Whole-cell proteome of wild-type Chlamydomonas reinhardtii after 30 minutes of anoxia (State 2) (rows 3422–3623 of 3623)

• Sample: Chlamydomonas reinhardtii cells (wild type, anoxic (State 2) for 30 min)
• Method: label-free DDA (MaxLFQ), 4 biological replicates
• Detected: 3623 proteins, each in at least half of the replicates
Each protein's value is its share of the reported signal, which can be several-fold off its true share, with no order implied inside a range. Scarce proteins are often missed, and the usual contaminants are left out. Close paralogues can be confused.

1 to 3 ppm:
• CHLRE_01g012600v5 PGM1 Phosphoglucomutase
• CHLRE_01g017100v5 __unknown protein__ aka Cre01.g017100_4532.1
• CHLRE_01g052050v5 CBP3 Chloroplast SRP43/CAO subunit of signal recognition particle
• CHLRE_01g054100v5 __unknown protein__ aka Cre01.g054100_4532.1
• CHLRE_02g078750v5 PUS3 RNA pseudouridine synthase aka Cre02.g078750_4532.1
• CHLRE_02g095101v5 __unknown protein__ aka Cre02.g095101_4532.1
• CHLRE_02g096250v5 FMO9 Flavin-containing monooxygenase
• CHLRE_02g104951v5 __unknown protein__
• CHLRE_02g106300v5 __unknown protein__
• CHLRE_02g112750v5 __unknown protein__ aka Cre02.g112750_4532.1
• CHLRE_02g112900v5 Putative GDP-mannose transporter
• CHLRE_02g113652v5 __unknown protein__ aka Cre02.g113652.t2.1
• CHLRE_02g141250v5 Phosphoprotein phosphatase 2C-related aka Cre02.g141250_4532.3 aka Cre02.g141250_4532.2 aka Cre02.g141250_4532.4
• CHLRE_03g146687v5 __unknown protein__
• CHLRE_03g159950v5 __unknown protein__
• CHLRE_03g161550v5 FAP55 Flagellar Associated Protein 55 aka Cre03.g161550_4532.1
• CHLRE_03g165750v5 __unknown protein__ aka Cre03.g165750_4532.1
• CHLRE_03g180200v5 __unknown protein__ aka Cre03.g180200_4532.1
• CHLRE_03g194000v5 Pre-mRNA splicing factor aka Cre03.g194000_4532.1 aka Cre03.g194000_4532.2
• CHLRE_03g194800v5 __unknown protein__ aka Cre03.g194800_4532.1
• CHLRE_03g197550v5 __unknown protein__ aka NDC1 aka Cre03.g197550_4532.1 aka Cre03.g197550_4532.3 aka Cre03.g197550_4532.2
• CHLRE_04g217750v5 __unknown protein__ aka Cre04.g217750_4532.1
• CHLRE_05g234850v5 __unknown protein__
• CHLRE_06g262250v5 AP1M1 Mu1-Adaptin aka Cre06.g262250_4532.1 aka Cre06.g262250_4532.2 aka Cre06.g262250_4532.3
• CHLRE_06g262300v5 CYN51 Cyclophilin
• CHLRE_06g275450v5 __unknown protein__
• CHLRE_06g286050v5 MCP20 Mitochondrial substrate carrier protein aka Cre06.g286050_4532.1
• CHLRE_06g289950v5 HEL28 DEAD/DEAH box helicase aka Cre06.g289950_4532.1
• CHLRE_06g306800v5 CGL126 protein tyrosine kinase
• CHLRE_06g307950v5 __unknown protein__ aka MRPL9 aka Cre06.g307950_4532.1
• CHLRE_07g315550v5 __unknown protein__ aka Cre07.g315550_4532.1
• CHLRE_07g325450v5 __unknown protein__ aka Cre07.g325450_4532.1
• CHLRE_07g326100v5 __unknown protein__ aka Cre07.g326100_4532.1 aka Cre07.g326100.t2.1 aka Cre07.g326100_4532.2
• CHLRE_07g340850v5 CYP743A2 Cytochrome P450, CYP197 superfamily aka Cre07.g340850_4532.1
• CHLRE_07g351050v5 VPS23 Subunit of the ESCRT-I complex aka Cre07.g351050_4532.1
• CHLRE_08g360850v5 __unknown protein__ aka Cre08.g360850_4532.1
• CHLRE_08g370250v5 __unknown protein__
• CHLRE_08g370900v5 __unknown protein__
• CHLRE_08g372500v5 __unknown protein__ aka Cre08.g372500_4532.1
• CHLRE_08g376200v5 __unknown protein__
• CHLRE_09g395500v5 HEATR2 Dynein assembly factor HEATR2 aka HTR2A aka Cre09.g395500_4532.1
• CHLRE_09g395621v5 __unknown protein__ aka Cre09.g395621_4532.1
• CHLRE_09g396250v5 VTE5 Phosphatidate cytidylyltransferase aka Cre09.g396250_4532.1
• CHLRE_09g398215v5 __unknown protein__
• CHLRE_09g399439v5 __unknown protein__
• CHLRE_09g401600v5 __unknown protein__ aka Cre09.g401600_4532.1
• CHLRE_09g408250v5 EEF1A2 Eukaryotic translation elongation factor 1-alpha aka Cre09.g408250_4532.1
• CHLRE_10g422050v5 __unknown protein__ aka Cre10.g422050_4532.1
• CHLRE_10g428664v5 DIC6 Dynein 1b Intermediate Chain IC1
• CHLRE_10g431150v5 FAP256 Flagellar Associated Protein 256 aka Cre10.g431150_4532.1
• CHLRE_10g431800v5 ARS5 Arylsulfatase aka Cre10.g431800_4532.1
• CHLRE_10g446700v5 S-acyltransferase
• CHLRE_10g457500v5 __unknown protein__ aka SNRKB1 aka Cre10.g457500_4532.1 aka Cre10.g457500_4532.2 aka Cre10.g457500_4532.3
• CHLRE_10g459950v5 __unknown protein__
• CHLRE_11g467560v5 DYX1C1 dynein assembly factor
• CHLRE_11g467688v5 __unknown protein__
• CHLRE_11g467757v5 __unknown protein__
• CHLRE_12g486209v5 __unknown protein__
• CHLRE_12g488350v5 __unknown protein__ aka Cre12.g488350_4532.1
• CHLRE_12g489600v5 __unknown protein__ aka Cre12.g489600_4532.1
• CHLRE_12g527300v5 RFC5 DNA replication factor C complex subunit 5 aka Cre12.g527300_4532.1
• CHLRE_12g530000v5 __unknown protein__ aka Cre12.g530000_4532.1
• CHLRE_12g531150v5 ribokinase aka Cre12.g531150_4532.1
• CHLRE_12g540051v5 __unknown protein__ aka Cre12.g540051_4532.1
• CHLRE_12g544450v5 Flagellar associated protein
• CHLRE_12g548900v5 ROC23 Rythm Of Chloroplast 23 aka Cre12.g548900_4532.1
• CHLRE_12g551500v5 DNJ14 DnaJ-like protein aka MDJ1A aka Cre12.g551500_4532.1
• CHLRE_12g552550v5 __unknown protein__
• CHLRE_13g565250v5 __unknown protein__ aka Cre13.g565250_4532.1
• CHLRE_13g573800v5 __unknown protein__
• CHLRE_14g632450v5 __unknown protein__
• CHLRE_14g633400v5 PGA7 Putative phospholipid/glycerol acyltransferase aka Cre14.g633400_4532.1
• CHLRE_16g649300v5 __unknown protein__
• CHLRE_16g650700v5 __unknown protein__ aka Cre16.g650700_4532.1
• CHLRE_16g659050v5 __unknown protein__ aka Cre16.g659050_4532.1
• CHLRE_16g664500v5 BBS3 Bardet-Biedl syndrome-3 associated protein aka Cre16.g664500_4532.1 aka Cre16.g664500.t2.1
• CHLRE_16g670850v5 __unknown protein__ aka Cre16.g670850_4532.1
• CHLRE_16g673900v5 RPC3 DNA-directed RNA polymerase III aka Cre16.g673900_4532.1
• CHLRE_16g679876v5 __unknown protein__ aka Cre16.g679876_4532.2
• CHLRE_16g686650v5 __unknown protein__ aka Cre16.g686650_4532.1
• CHLRE_16g692400v5 __unknown protein__ aka Cre16.g692400_4532.1
• CHLRE_17g696300v5 __unknown protein__ aka Cre17.g696300_4532.1
• CHLRE_17g699150v5 __unknown protein__ aka Cre17.g699150_4532.1
• CHLRE_17g703600v5 OFD1 Oral-facial-digital syndrome basal body protein 1
• CHLRE_17g729900v5 __unknown protein__
• CHLRE_17g734250v5 __unknown protein__ aka Cre17.g734250_4532.1
• CHLRE_17g736100v5 CEP17 Cysteine endopeptidase
• CHLRE_17g739752v5 FTSHI1 Chloroplast-import FtsH-like ATPase aka Cre17.g739752_4532.4 aka Cre17.g739752_4532.3 aka Cre17.g739752_4532.2
• CHLRE_17g742700v5 CGLD30 SET domain containing protein, putative histone methyltransferase aka Cre17.g742700_4532.1
• CHLRE_36g759597v5 __unknown protein__
• CHLRE_50g761447v5 __unknown protein__
• Cre01.g800091_4532.1 __unknown protein__
• Cre02.g082550.t1.2 ZEP1 Zeaxanthin epoxidase aka Cre02.g082550_4532.1
• Cre07.g341600.t1.2 CGE1 GrpE nucleotide release factor aka Cre07.g341600_4532.1
• Cre09.g394701.t1.1 __unknown protein__
• Cre17.g740950.t1.2 ELIP6 High intensity light-inducible Lhc-like gene aka LHL4 aka Cre17.g740950_4532.1
• Cre17.g802036_4532.1 __unknown protein__

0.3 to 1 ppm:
• CHLRE_01g003550v5 __unknown protein__ aka Cre01.g003550_4532.1
• CHLRE_01g009350v5 AIH2 Agmatine iminohydrolase aka Cre01.g009350_4532.2 aka Cre01.g009350_4532.4
• CHLRE_01g009900v5 CDJ3 Chloroplast DnaJ-like protein
• CHLRE_01g016500v5 DLD2 Dihydrolipoamide dehydrogenase aka Cre01.g016500_4532.1
• CHLRE_01g026650v5 __unknown protein__ aka Cre01.g026650_4532.2
• CHLRE_01g029050v5 __unknown protein__ aka Cre01.g029050_4532.1
• CHLRE_01g031004v5 __unknown protein__ aka Cre01.g031004_4532.3
• CHLRE_01g031900v5 __unknown protein__ aka Cre01.g031900_4532.1
• CHLRE_01g036600v5 EXN3 Exoribonuclease II aka Cre01.g036600_4532.1 aka Cre01.g036600_4532.2
• CHLRE_01g048100v5 __unknown protein__
• CHLRE_01g051450v5 __unknown protein__ aka Cre01.g051450_4532.1 aka Cre01.g051450.t2.1
• CHLRE_02g081100v5 __unknown protein__
• CHLRE_02g081450v5 CGL123 possible ribosomal protein
• CHLRE_02g086700v5 COG7 Component of oligomeric golgi complex aka Cre02.g086700_4532.1
• CHLRE_02g088500v5 SnoaL-like domain-containing protein
• CHLRE_02g090650v5 SEC20 Qb-SNARE protein, Sec20-family
• CHLRE_02g091900v5 FAP301 Flagellar Associated Protein 301 aka Cre02.g091900_4532.1
• CHLRE_02g092050v5 MCP6 Mitochondrial substrate carrier protein
• CHLRE_02g093750v5 NRX2 Nucleoredoxin aka Cre02.g093750_4532.1 aka Cre02.g093750_4532.2
• CHLRE_02g095102v5 VPS5C Subunit of Retromer complex aka Cre02.g095102_4532.1
• CHLRE_02g103100v5 Short-chain dehydrogenase/reductase
• CHLRE_02g103350v5 __unknown protein__ aka Cre02.g103350_4532.1
• CHLRE_02g111650v5 CGL8 SPX containing protein aka Cre02.g111650_4532.1
• CHLRE_02g142086v5 __unknown protein__ aka Cre02.g142086_4532.1
• CHLRE_03g148150v5 __unknown protein__ aka Cre03.g148150_4532.1
• CHLRE_03g158500v5 __unknown protein__
• CHLRE_03g160450v5 KAT2 Katanin p80 subunit aka KATNB1 aka Cre03.g160450_4532.1
• CHLRE_03g174050v5 MRP4 ABC transporter, multidrug resistance associated protein aka Cre03.g174050_4532.1
• CHLRE_03g180550v5 FPN2 Flagellar Associated 5'-nucleotidase aka Cre03.g180550_4532.1
• CHLRE_03g194150v5 __unknown protein__ aka Cre03.g194150_4532.1
• CHLRE_04g226950v5 __unknown protein__
• CHLRE_05g242900v5 __unknown protein__ aka Cre05.g242900_4532.1
• CHLRE_06g263950v5 __unknown protein__ aka Cre06.g263950_4532.1
• CHLRE_06g267150v5 __unknown protein__ aka Cre06.g267150_4532.1
• CHLRE_06g278152v5 __unknown protein__
• CHLRE_06g278263v5 __unknown protein__
• CHLRE_06g292100v5 __unknown protein__
• CHLRE_06g311450v5 __unknown protein__
• CHLRE_07g325722v5 RNA polymerase coactivator
• CHLRE_07g327687v5 __unknown protein__
• CHLRE_07g338400v5 __unknown protein__ aka Cre07.g338400_4532.1
• CHLRE_08g361350v5 __unknown protein__ aka Cre08.g361350_4532.1
• CHLRE_08g366150v5 ATG16 Autophagy related aka Cre08.g366150_4532.1
• CHLRE_08g382150v5 __unknown protein__ aka Cre08.g382150_4532.1
• CHLRE_09g386736v5 FAP44 Flagellar Associated Protein 44
• CHLRE_09g392800v5 __unknown protein__ aka POB24 aka Cre09.g392800_4532.1
• CHLRE_09g393551v5 __unknown protein__
• CHLRE_09g397179v5 OPR13 OctotricoPeptide Repeat Protein
• CHLRE_09g398252v5 __unknown protein__ aka Cre09.g398252_4532.1
• CHLRE_09g398808v5 __unknown protein__ aka Cre09.g398808_4532.1
• CHLRE_09g400000v5 __unknown protein__ aka Cre09.g400000_4532.1
• CHLRE_10g423350v5 __unknown protein__ aka Cre10.g423350_4532.1
• CHLRE_10g431950v5 __unknown protein__ aka Cre10.g431950_4532.1
• CHLRE_10g443650v5 __unknown protein__ aka Cre10.g443650_4532.1
• CHLRE_10g445750v5 __unknown protein__ aka Cre10.g445750_4532.1
• CHLRE_11g467500v5 __unknown protein__
• CHLRE_11g477000v5 __unknown protein__
• CHLRE_12g483600v5 __unknown protein__ aka Cre12.g483600_4532.1
• CHLRE_12g497400v5 CGL119 possible RNA polymerase III subunit aka Cre12.g497400_4532.1
• CHLRE_12g500400v5 __unknown protein__ aka Cre12.g500400_4532.1
• CHLRE_12g512250v5 RRP7 3'-5' endonuclease
• CHLRE_12g542300v5 GLYK1 Glycerate kinase aka Cre12.g542300_4532.1
• CHLRE_13g567100v5 ALO1 D-arabinono-1,4-lactone oxidase aka GLDH1 aka Cre13.g567100_4532.1
• CHLRE_13g568600v5 Multiple inositol-polyphosphate phosphatase
• CHLRE_13g582755v5 __unknown protein__
• CHLRE_13g605100v5 PDE20 3',5'-cyclic-nucleotide phosphodiesterase
• CHLRE_13g607550v5 __unknown protein__ aka Cre13.g607550_4532.1
• CHLRE_14g623150v5 __unknown protein__
• CHLRE_14g626634v5 __unknown protein__
• CHLRE_14g627576v5 DHC7 Axonemal Dynein Heavy Chain 7 aka Cre14.g627576_4532.1
• CHLRE_16g652400v5 FAP183 EF-hand domain Flagellar Associated Protein 183 aka Cre16.g652400_4532.1
• CHLRE_16g664050v5 __unknown protein__
• CHLRE_16g664450v5 __unknown protein__ aka Cre16.g664450_4532.2
• CHLRE_16g675400v5 __unknown protein__ aka Cre16.g675400_4532.1
• CHLRE_16g676850v5 __unknown protein__ aka Cre16.g676850_4532.1 aka Cre16.g676850_4532.2
• CHLRE_16g680450v5 __unknown protein__
• CHLRE_16g684100v5 __unknown protein__ aka Cre16.g684100_4532.1
• CHLRE_16g685277v5 AP2M2 Mu2-Adaptin aka Cre16.g685277_4532.1 aka Cre16.g685277_4532.2
• CHLRE_16g689535v5 __unknown protein__
• CHLRE_17g698365v5 FAP172 Flagellar Associated Protein 172
• CHLRE_17g710300v5 PHC31 Pherophorin-chlamydomonas homolog 31
• CHLRE_17g731050v5 __unknown protein__ aka Cre17.g731050_4532.1
• CHLRE_17g732802v5 __unknown protein__
• CHLRE_17g740850v5 __unknown protein__
• CHLRE_24g755347v5 MUT6 Transgene and transposon silencing 6
• Cre02.g078600.t1.2 RSP8 Radial spoke protein 8 aka Cre02.g078600_4532.1
• Cre08.g800940_4532.1 __unknown protein__
• Cre12.g554250.t1.1 LPB1 Low Photochemical Bleaching protein

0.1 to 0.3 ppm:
• CHLRE_02g084900v5 __unknown protein__ aka RPAP3 aka Cre02.g084900_4532.1
• CHLRE_02g106550v5 __unknown protein__ aka Cre02.g106550_4532.1
• CHLRE_02g146700v5 __unknown protein__ aka Cre02.g146700_4532.1
• CHLRE_06g257300v5 __unknown protein__ aka Cre06.g257300_4532.1
• CHLRE_07g347400v5 __unknown protein__
• CHLRE_09g386740v5 __unknown protein__ aka Cre09.g800970_4532.1
• CHLRE_09g394584v5 Methyltransferase
• CHLRE_10g432450v5 __unknown protein__
• CHLRE_10g438950v5 __unknown protein__ aka Cre10.g438950_4532.2
• CHLRE_10g457150v5 __unknown protein__ aka Cre10.g457150_4532.1
• CHLRE_11g467590v5 __unknown protein__
• CHLRE_12g496200v5 Exportin-t aka XPO2 aka Cre12.g496200_4532.1
• CHLRE_12g519000v5 ASB2 Phosphoribosylanthranilate isomerase aka PAI1 aka Cre12.g519000_4532.1
• CHLRE_14g627950v5 3-oxo-5-alpha-steroid 4-dehydrogenase family protein aka Cre14.g627950_4532.1
• CHLRE_16g694500v5 DNJ37 DnaJ-like protein aka Cre16.g694500_4532.1 aka Cre16.g694500.t2.1 aka Cre16.g694500_4532.2

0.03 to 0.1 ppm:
• CHLRE_14g629400v5 __unknown protein__
• CHLRE_14g630500v5 TIE2 tRNA-intron endonuclease aka Cre14.g630500_4532.1